TXB2

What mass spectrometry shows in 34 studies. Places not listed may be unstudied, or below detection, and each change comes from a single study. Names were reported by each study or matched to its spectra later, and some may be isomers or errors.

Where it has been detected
* blood plasma (Homo sapiens)	8 studies
* blood serum (Mus musculus)	3 studies
* blood serum (Canis lupus familiaris)	2 studies
* colon (Homo sapiens)	1 study
* umbilical cord blood plasma (Homo sapiens)	1 study
* liver (Homo sapiens)	1 study
* colon mucosa (Homo sapiens)	1 study
* feces (Homo sapiens)	1 study
* blood serum (Homo sapiens)	1 study
* blood serum (Macaca fascicularis)	1 study
* hepatic portal vein serum (Macaca fascicularis)	1 study
* liver (Macaca fascicularis)	1 study
* bronchoalveolar lavage fluid (Macaca mulatta)	1 study
* blood plasma (Macaca mulatta)	1 study
* left lung (Macaca mulatta)	1 study
* right lung (Macaca mulatta)	1 study
* trachea (Macaca mulatta)	1 study
* heart (Mus musculus)	1 study
* adipose tissue (Mus musculus)	1 study
* kidney (Mus musculus)	1 study
* lung (Mus musculus)	1 study
* liver (Mus musculus)	1 study
* spleen (Mus musculus)	1 study
* bone marrow-derived macrophages (Mus musculus)	1 study
* colon (Mus musculus)	1 study
* blood plasma (Mus musculus)	1 study
* blood plasma (Ovis aries)	1 study
* adipose tissue (Ovis aries)	1 study
* pulmonary artery (Ovis aries)	1 study
* colon (Rattus norvegicus)	1 study
* blood plasma (Rattus norvegicus)	1 study
* lung (Rattus norvegicus)	1 study
* blood plasma (Sorex araneus)	1 study

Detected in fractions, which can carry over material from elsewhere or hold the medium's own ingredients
* platelets, platelet releasate (Homo sapiens)	1 study
* dermal fibroblasts, culture medium (Mus musculus)	1 study
* bone marrow-derived macrophages, culture medium (Mus musculus)	1 study

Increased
* SACM (1%, 3 h) vs untreated, wild type — supernatants of polarized bone marrow-derived macrophages from female mice (polarization phenotype not specified per column) — 15× (n=4)
* SACM (1%, 3 h) vs untreated, wild type — supernatants of polarized bone marrow-derived macrophages from male mice (polarization phenotype not specified per column) — 14× (n=5)
* high-fat diet vs low-fat diet, in wild type — colon of female Pla2g10+/+ mice — 2.7× (n=8)
* wild-type cPLA2α virus vs CMV control virus, in cPLA2α knockout — culture medium of primary dermal fibroblasts from mice — 7.9× (n=3)
* knock-in mutant cPLA2α virus vs CMV control virus, in cPLA2α knockout — culture medium of primary dermal fibroblasts from mice — 8.9× (n=3)
* ischemia-reperfusion injury vs sham — kidney of adult male C57BL/6 mice — 19× (n=4)
* 1 µM ionomycin (15 min) vs DMSO vehicle control — releasate supernatant of size-exclusion-purified human blood platelets — 5.5× (n=24)

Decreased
* low-dose TP-252 vs control diet — blood plasma of male F344 Pirc rats — 2.8× (n=7)
* high-dose TP-252 vs control diet — blood plasma of male F344 Pirc rats — 4.2× (n=7)
* high-dose TP-252 plus naproxen vs control diet — blood plasma of male F344 Pirc rats — 9.9× (n=7)
* EPA-FFA vs control diet — tumor-adjacent normal colon of male F344 Pirc rats — 5.6× (n=7)
* high-dose TP-252 vs control diet — tumor-adjacent normal colon of male F344 Pirc rats — 3.3× (n=7)
* high-dose TP-252 plus naproxen vs control diet — tumor-adjacent normal colon of male F344 Pirc rats — 5.9× (n=7)
* high cholesterol/high fat diet vs normal diet, both Ldlr knockout — thioglycollate-elicited peritoneal macrophages of male mice — 2.3× (n=9)
* Ldlr knockout vs wild type, both on high cholesterol/high fat diet — thioglycollate-elicited peritoneal macrophages of male mice — 2.8× (n=9)